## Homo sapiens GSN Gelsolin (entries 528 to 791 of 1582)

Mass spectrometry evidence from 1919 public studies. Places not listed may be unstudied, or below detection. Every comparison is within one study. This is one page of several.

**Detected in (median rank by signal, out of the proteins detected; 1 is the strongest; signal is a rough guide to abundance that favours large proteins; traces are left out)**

- glioblastoma cells [no. 420 of 3600 (7 studies, 18 to 1900)]
- low-grade serous ovarian cancer cells [no. 410 of 3400 (1 study)]
- SCC61 cells [no. 400 of 3300 (1 study)]
- MelJuSo cells [no. 500 of 5000 (2 studies, 480 to 520)]
- NCI-H1650 cells [no. 410 of 3300 (1 study)]
- BT-20 cells [no. 550 of 6000 (2 studies, 410 to 690)]
- HGEK-16 gingival keratinocytes (Homo sapiens with Aggregatibacter aphrophilus with Aggregatibacter actinomycetemcomitans) [no. 410 of 3300 (1 study)]
- EOL-1 cells [no. 550 of 5900 (1 study)]
- urothelial tumor cells [no. 440 of 3700 (1 study)]
- exocrine pancreas [no. 550 of 5800 (2 studies, 530 to 570)]
- AC16 cells [no. 580 of 6500 (2 studies, 410 to 750)]
- KG-1 cells [no. 560 of 6000 (1 study)]
- MO3.13 cells [no. 320 of 1800 (4 studies, 8 to 500)]
- lung fibroblasts on scaffold [no. 150 of 390 (1 study)]
- HPAF-II cells [no. 460 of 3800 (2 studies, 400 to 520)]
- HaCaT cells [no. 380 of 2500 (9 studies, middle half 250 to 640)]
- type 2 skeletal muscle fibers [no. 330 of 1900 (1 study)]
- hCMEC/D3 cells [no. 560 of 5500 (2 studies, 330 to 790)]
- BxPC-3 cells [no. 440 of 3300 (3 studies, 390 to 440)]
- endothelial cells [no. 390 of 2700 (2 studies, 290 to 490)]
- lens capsule [no. 200 of 680 (2 studies, 120 to 280)]
- brain parenchyma [no. 180 of 570 (1 study)]
- mesenchymal stem cells [no. 540 of 4800 (4 studies, 210 to 1100)]
- SKOV3-IP1 cells [no. 620 of 6300 (1 study)]
- urothelial tumoroids [no. 480 of 3800 (1 study)]
- astrocytes [no. 500 of 4000 (3 studies, 280 to 560)]
- cytotrophoblast progenitor cells [no. 430 of 2900 (1 study)]
- iPSC-derived cardiac cells [no. 660 of 6800 (1 study)]
- adipocytes [no. 490 of 3700 (2 studies, 300 to 680)]
- HGEK-16 gingival keratinocytes [no. 440 of 3100 (1 study)]
- induced hepatocytes [no. 610 of 5900 (1 study)]
- HL-60 cells [no. 550 of 4600 (6 studies, 410 to 2200)]
- SW48 cells [no. 480 of 3400 (1 study)]
- Ewing sarcoma xenograft tumors (Homo sapiens with Mus musculus) [no. 610 of 5600 (1 study)]
- OECM-1 cells [no. 680 of 6700 (1 study)]
- Capan-2 cells [no. 500 of 3700 (2 studies, 290 to 720)]
- dental plaque (microbial community with Homo sapiens) [no. 410 of 2500 (1 study)]
- jejunal enterocytes [no. 660 of 6200 (1 study)]
- intrahepatic cholangiocarcinoma cell lines [no. 440 of 2700 (1 study)]
- Purkinje cells [no. 500 of 3400 (1 study)]
- Caco-2 cells [no. 630 of 5200 (5 studies, 160 to 1000)]
- type 1 skeletal muscle fibers [no. 380 of 1900 (1 study)]
- cultured breast cell line [no. 730 of 6900 (1 study)]
- N/TERT keratinocytes [no. 600 of 4700 (1 study)]
- pancreatic cancer cells [no. 700 of 6300 (3 studies, 320 to 2500)]
- buccal epithelial cells [no. 190 of 440 (1 study)]
- UPMM3 cells [no. 500 of 3200 (1 study)]
- liver spheroids [no. 540 of 3700 (2 studies, 300 to 780)]
- pancreatic stellate cells [no. 460 of 2600 (2 studies, 130 to 800)]
- MDA-MB-231 cells [no. 590 of 4300 (34 studies, middle half 330 to 880)]
- iPSC-derived cortical neurons [no. 670 of 5500 (2 studies, 650 to 690)]
- SUIT-2 cells [no. 450 of 2500 (1 study)]
- EBC-1 cells [no. 640 of 5000 (2 studies, 460 to 820)]
- brain organoids (Homo sapiens with Oropouche virus) [no. 660 of 5200 (1 study)]
- cultured cancer cells [no. 830 of 8300 (1 study)]
- Caco-2 cells (Homo sapiens with Severe acute respiratory syndrome coronavirus 2) [no. 660 of 5200 (3 studies, 440 to 1000)]
- iPSC-derived podocytes [no. 530 of 3400 (1 study)]
- PEO1 cells [no. 730 of 6300 (1 study)]
- pluripotent stem cells [no. 710 of 5600 (1 study)]
- gastric cancer cell lines [no. 820 of 7500 (1 study)]
- OV81.2 cells [no. 800 of 7200 (1 study)]
- K029A cells [no. 770 of 6600 (1 study)]
- Calu-3 cells [no. 820 of 7400 (2 studies, 310 to 1300)]
- HFF cells infected with parasites (Toxoplasma gondii with Homo sapiens) [no. 600 of 4000 (1 study)]
- neural progenitor cells [no. 440 of 2200 (5 studies, 240 to 3000)]
- lens [no. 290 of 880 (2 studies, 140 to 430)]
- lymph [no. 160 of 250 (1 study)]
- HPNE cells [no. 500 of 2600 (2 studies, 140 to 860)]
- induced neurons [no. 750 of 5900 (5 studies, 670 to 1300)]
- LN-229 cells [no. 440 of 2000 (2 studies)]
- pericytes [no. 800 of 6500 (1 study)]
- HEL92.1.7 cells [no. 760 of 5800 (1 study)]
- HCCLM3 cells [no. 770 of 5800 (1 study)]
- kidney tubules [no. 710 of 5000 (1 study)]
- PC-3 cells [no. 810 of 6400 (9 studies, middle half 650 to 970)]
- SW480 cells [no. 820 of 6500 (9 studies, middle half 580 to 950)]
- 2102Ep cells [no. 580 of 3200 (1 study)]
- umbilical vein endothelial cells [no. 650 of 4100 (6 studies, 360 to 1900)]
- SNU-387 cells [no. 810 of 6300 (2 studies, 720 to 910)]
- hTERT RPE-1 cells [no. 870 of 7100 (3 studies, 860 to 2400)]
- semen [no. 280 of 720 (1 study)]
- RS4;11 cells [no. 800 of 5800 (1 study)]
- KM12SM cells [no. 860 of 6700 (1 study)]
- OVCAR-8 cells [no. 830 of 6000 (3 studies, 790 to 3000)]
- SW1463 cells [no. 990 of 8600 (1 study)]
- HepAD38 cells [no. 710 of 4400 (1 study)]
- SNU-423 cells [no. 870 of 6600 (1 study)]
- HD-MB03 cells [no. 710 of 4300 (2 studies, 250 to 1200)]
- astrocytes (Homo sapiens with Severe acute respiratory syndrome coronavirus 2) [no. 810 of 5600 (1 study)]
- HT-29 cells [no. 920 of 7100 (6 studies, 320 to 1700)]
- glioma stem cells [no. 920 of 7000 (3 studies, 220 to 940)]
- patient-derived glioblastoma cells [no. 700 of 4100 (1 study)]
- HMEC-1 cells [no. 630 of 3300 (1 study)]
- liver microtissues [no. 400 of 1300 (1 study)]
- HPDE cells [no. 550 of 2500 (1 study)]
- vertebral bone [no. 210 of 360 (1 study)]
- SQ20B cells [no. 630 of 3200 (1 study)]
- red blood cells [no. 240 of 490 (5 studies, 88 to 380)]
- EGI-1 cells [no. 870 of 5800 (1 study)]
- pluripotent stem cell-derived neurons [no. 730 of 4100 (1 study)]
- UMRC-2 cells [no. 560 of 2400 (1 study)]
- MIA PaCa-2 cells [no. 820 of 5200 (10 studies, middle half 500 to 1100)]
- spinal cord [no. 330 of 820 (1 study)]
- U2OS cells [no. 810 of 5000 (19 studies, middle half 390 to 1200)]
- DLD-1 cells [no. 710 of 3800 (9 studies, middle half 600 to 800)]
- patient-derived tumoroids [no. 940 of 6600 (1 study)]
- HUVEC-CS cells [no. 900 of 5900 (1 study)]
- A549 cells [no. 930 of 6200 (30 studies, middle half 790 to 1400)]
- HCC827 cells [no. 790 of 4500 (2 studies, 300 to 1300)]
- neural stem cells [no. 1100 of 8400 (2 studies, 1000 to 1100)]
- A549 cells (Homo sapiens with Simian adenovirus Y25 with Severe acute respiratory syndrome coronavirus 2) [no. 950 of 6400 (1 study)]
- BLM cells [no. 1000 of 7700 (1 study)]
- pancreatic ductal adenocarcinoma cells [no. 450 of 1400 (1 study)]
- A549 cells (Homo sapiens with Influenza A virus) [no. 1000 of 7100 (4 studies, 900 to 1200)]
- SaOS-2 cells [no. 880 of 5400 (2 studies, 25 to 1700)]
- glioblastoma stem cells [no. 660 of 2900 (2 studies, 370 to 940)]
- Huh7 xenograft tumor (Homo sapiens with Mus musculus) [no. 820 of 4400 (1 study)]
- liver [no. 840 of 4700 (20 studies, middle half 600 to 1300)]
- OE19 cells [no. 700 of 3200 (1 study)]
- ME-1 cells [no. 940 of 5800 (1 study)]
- PL-21 cells [no. 940 of 5700 (1 study)]
- C3A cells [no. 730 of 3400 (1 study)]
- SK-BR-3 cells [no. 930 of 5600 (3 studies, 840 to 1400)]
- MEL202 R625G-DEG cells [no. 1100 of 7900 (1 study)]
- SK-N-SH cells [no. 720 of 3300 (1 study)]
- BEAS-2B cells [no. 630 of 2500 (3 studies, 95 to 2000)]
- GP2d cells [no. 990 of 6200 (1 study)]
- NCI-H2030 cells [no. 940 of 5600 (2 studies, 910 to 970)]
- CFPAC-1 cells [no. 610 of 2300 (1 study)]
- brain capillary [no. 250 of 390 (1 study)]
- T24 cells [no. 1100 of 7700 (2 studies, 770 to 1500)]
- RKO cells [no. 970 of 5600 (8 studies, middle half 770 to 1100)]
- RPE1 cells [no. 720 of 3000 (5 studies, 240 to 1400)]
- MOLM-13 cells [no. 920 of 4800 (4 studies, 230 to 1400)]
- SK-N-SH cells (Homo sapiens with West Nile virus) [no. 750 of 3200 (1 study)]
- hippocampal graft (Homo sapiens with Mus musculus) [no. 1200 of 7600 (1 study)]
- memory T cells [no. 990 of 5500 (1 study)]
- iPS cells [no. 770 of 3400 (5 studies, 500 to 4300)]
- neural stem cell spheroids [no. 690 of 2600 (1 study)]
- astrocytes (Homo sapiens with Human immunodeficiency virus 1 with Severe acute respiratory syndrome coronavirus 2) [no. 1000 of 5600 (1 study)]
- Ewing sarcoma cells [no. 1200 of 7300 (1 study)]
- KBM-7 cells [no. 1200 of 7500 (1 study)]
- KM12C cells [no. 1100 of 6800 (1 study)]
- A549-hACE2 cells [no. 1100 of 6700 (1 study)]
- SK-N-SH cells (Homo sapiens with Japanese encephalitis virus) [no. 780 of 3200 (1 study)]
- Panc 10.05 cells [no. 1000 of 5500 (1 study)]
- cholangiocytes [no. 1200 of 7500 (1 study)]
- SK-HEP-1 cells [no. 840 of 3600 (1 study)]
- KCNR cells [no. 1300 of 8700 (1 study)]
- CaOV3 cells [no. 1000 of 5000 (1 study)]
- dermal microvascular endothelial cells [no. 1200 of 6700 (2 studies, 730 to 1600)]
- JSQ-3 cells [no. 800 of 3300 (1 study)]
- pericytes (Homo sapiens with Human immunodeficiency virus 1 with Severe acute respiratory syndrome coronavirus 2) [no. 1100 of 6500 (1 study)]
- pericytes (Homo sapiens with Severe acute respiratory syndrome coronavirus 2) [no. 1200 of 6500 (1 study)]
- colon cancer cells [no. 1100 of 6100 (1 study)]
- PNT1A cells [no. 1000 of 5300 (1 study)]
- A549-hACE2 cells (Homo sapiens with Severe acute respiratory syndrome coronavirus 2) [no. 1200 of 6700 (1 study)]
- SW480 and SW620 cells [no. 870 of 3700 (1 study)]
- 1BR3-hTERT cells [no. 1200 of 7400 (1 study)]
- H1299 cells [no. 1200 of 7300 (3 studies, 29 to 1800)]
- PeTa cells [no. 880 of 3700 (1 study)]
- HT-1080 cells [no. 1000 of 5000 (5 studies, 680 to 1700)]
- induced pluripotent stem cells [no. 1200 of 6700 (19 studies, middle half 950 to 1700)]
- MCF7-TR cells [no. 520 of 1300 (1 study)]
- frontal lobe [no. 800 of 3000 (1 study)]
- SW1990 cells [no. 1200 of 7000 (1 study)]
- HMC3 cells [no. 1300 of 8100 (2 studies)]
- B cells [no. 810 of 2900 (3 studies, 330 to 970)]
- MDA-MB-231-LM2 cells [no. 1100 of 5600 (1 study)]
- NCI-H292 cells [no. 1200 of 6000 (1 study)]
- SW1710 cells [no. 780 of 2500 (1 study)]
- MCF10A cells [no. 1200 of 6000 (8 studies, middle half 880 to 1500)]
- OV231 cells [no. 1300 of 7200 (1 study)]
- HCT116 cells [no. 1100 of 5400 (28 studies, middle half 580 to 1500)]
- RCC4 cells [no. 1200 of 6300 (1 study)]
- A549 cells (Homo sapiens with Severe acute respiratory syndrome coronavirus 2) [no. 1100 of 4500 (3 studies, 820 to 1300)]
- A431/CCKBR cells [no. 930 of 3500 (1 study)]
- KM12L4a cells [no. 1200 of 5600 (1 study)]
- LM2 cells [no. 1400 of 7400 (1 study)]
- tumor pericytes [no. 1200 of 5600 (1 study)]
- small intestine epithelium [no. 470 of 890 (1 study)]
- SU.86.86 cells [no. 1400 of 7900 (1 study)]
- NT2-D1 cells [no. 1100 of 4800 (1 study)]
- granulosa cells [no. 1100 of 4000 (4 studies, 710 to 1300)]
- HFE cells [no. 690 of 1700 (1 study)]
- chronic lymphocytic leukemia cells [no. 1100 of 4000 (2 studies, 580 to 1600)]
- LNCaP AI cells [no. 1400 of 6700 (1 study)]
- H1688 cells [no. 800 of 2200 (1 study)]
- SUIT-2.028 cells [no. 720 of 1700 (1 study)]
- SEM cells [no. 1600 of 8100 (1 study)]
- embryoid bodies [no. 1500 of 7200 (1 study)]
- EA.hy926 cells [no. 1600 of 7900 (2 studies, 490 to 2600)]
- infected red blood cells (Plasmodium falciparum with Homo sapiens) [no. 770 of 1900 (1 study)]
- VL-17A cells [no. 1400 of 6100 (1 study)]
- Expi293F cells [no. 1000 of 3400 (1 study)]
- teratoma [no. 1000 of 3400 (1 study)]
- Huh7 cells [no. 1500 of 7000 (10 studies, middle half 870 to 2000)]
- A549 cells (Homo sapiens with Influenza B virus) [no. 1300 of 5300 (1 study)]
- OVSAHO cells [no. 1300 of 5000 (1 study)]
- MEG-01 cells [no. 1500 of 7300 (2 studies, 120 to 3000)]
- breast cell lines [no. 870 of 2300 (1 study)]
- SET-2 cells [no. 1400 of 5900 (1 study)]
- naive B cells [no. 1100 of 3300 (2 studies, 620 to 1500)]
- iPSC-derived neural stem cells (Homo sapiens with Zika virus) [no. 720 of 1500 (1 study)]
- iPSC-derived neural stem cells (Homo sapiens with Dengue virus) [no. 720 of 1500 (1 study)]
- stem cell-derived islets [no. 1300 of 4700 (1 study)]
- H1792 cells [no. 1000 of 2900 (1 study)]
- IGROV1 cells [no. 1400 of 5200 (1 study)]
- iPSC-derived neural stem cells [no. 740 of 1500 (1 study)]
- COR-L24 cells [no. 1800 of 8500 (1 study)]
- NCI-H23 cells [no. 1400 of 5400 (2 studies, 970 to 1900)]
- A431 cells [no. 1600 of 6200 (4 studies, 530 to 4300)]
- prostate cancer cells [no. 1700 of 7100 (3 studies, 1100 to 1900)]
- bladder cancer cell lines [no. 1400 of 4900 (1 study)]
- H4 neuroglioma cells [no. 1200 of 3500 (1 study)]
- cancer cell lines [no. 1700 of 6900 (2 studies, 1200 to 2200)]
- PL45 cells [no. 1000 of 2500 (1 study)]
- A2780 cells [no. 1800 of 7300 (3 studies, 1600 to 2100)]
- PSN1 cells [no. 1900 of 8900 (1 study)]
- PC-3 and PC-3M cells [no. 1100 of 2600 (1 study)]
- N/TERT-1 keratinocytes [no. 1700 of 6900 (1 study)]
- iPSC-derived dopaminergic neurons [no. 1900 of 8800 (1 study)]
- cortical neurons [no. 960 of 2200 (1 study)]
- KM12 cells [no. 1500 of 5500 (2 studies, 890 to 2200)]
- HK-2 cells [no. 1400 of 4600 (2 studies, 880 to 2000)]
- Huh7 cells (Homo sapiens with Poliovirus) [no. 890 of 1800 (1 study)]
- HEL cells [no. 1600 of 5500 (1 study)]
- OCI-AML3 cells [no. 1600 of 6000 (1 study)]
- D283 Med cells [no. 2100 of 9600 (1 study)]
- epithelial cells [no. 1100 of 2900 (1 study)]
- MKN cells [no. 1000 of 2200 (1 study)]
- SUM159PT cells [no. 1600 of 5600 (6 studies, 520 to 2100)]
- intracellular in epithelial cells (Pseudomonas aeruginosa with Homo sapiens) [no. 1400 of 4200 (1 study)]
- Hep3B2.1-7 cells [no. 1800 of 6600 (1 study)]
- sperm [no. 1100 of 2600 (9 studies, middle half 590 to 1300)]
- 1411H cells [no. 1000 of 2100 (1 study)]
- HepG2 cells [no. 1700 of 5800 (21 studies, middle half 1200 to 2000)]
- A549-ACE2 cells (Homo sapiens with Severe acute respiratory syndrome coronavirus 2) [no. 1700 of 5700 (3 studies, 1300 to 1800)]
- BT12 cells [no. 1100 of 2400 (1 study)]
- 22Rv1 cells [no. 1600 of 4900 (5 studies, 720 to 3300)]
- CuFi-5 cells [no. 1400 of 3700 (1 study)]
- LM3 cells [no. 1600 of 5300 (1 study)]
- SH-SY5Y cells [no. 1900 of 7100 (13 studies, middle half 1600 to 2100)]
- HBLAK cells [no. 1100 of 2400 (1 study)]
- WaGa cells (Homo sapiens with Merkel cell polyomavirus) [no. 1500 of 4200 (1 study)]
- H460 cells [no. 1900 of 6500 (1 study)]
- A549-ACE2 cells (Homo sapiens with Severe acute respiratory syndrome-related coronavirus) [no. 1800 of 5700 (1 study)]
- SCaBER cells [no. 1700 of 5400 (1 study)]
- U937 cells [no. 1800 of 6100 (4 studies, 540 to 2000)]
- A549-ACE2 cells [no. 1800 of 5700 (3 studies, 1700 to 2000)]
- SW620 cells [no. 1900 of 6700 (4 studies, 1200 to 3100)]
- JHOC-5 cells [no. 2000 of 6900 (2 studies, 1600 to 2400)]
- iPSC-derived cardiomyocyte differentiation culture [no. 1600 of 4400 (1 study)]
- Huh7 cells (Homo sapiens with Zika virus) [no. 1000 of 1800 (1 study)]
- C-28/I2 cells [no. 1500 of 3800 (1 study)]
- ACH-3P cells [no. 1300 of 2600 (1 study)]
- SD-1 cells [no. 1900 of 5700 (1 study)]
- KYSE-270 cells [no. 2300 of 8300 (1 study)]
- NALM-6 cells [no. 2300 of 8100 (1 study)]
- thymus [no. 1400 of 3100 (1 study)]
- Flp-In T-REx 293 cells [no. 2300 of 8300 (1 study)]
- A1847 cells [no. 1700 of 4400 (1 study)]
- HepaRG cells [no. 1200 of 2200 (2 studies, 1200 to 1300)]
- iPSC-derived neurons [no. 2100 of 6800 (6 studies, 910 to 3200)]